APAF1 – Apoptotic peptidase activating factor 1 in Sus scrofa

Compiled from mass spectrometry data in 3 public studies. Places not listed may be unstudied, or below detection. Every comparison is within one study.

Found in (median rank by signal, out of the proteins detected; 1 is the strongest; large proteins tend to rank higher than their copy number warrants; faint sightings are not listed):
- granulosa cells [#1900 of 4300 (1 study)]
- jejunum [#1700 of 3500 (1 study)]
- ileum [#2300 of 3300 (1 study)]
- pancreatic ductal organoids [#4500 of 8300 (1 study)]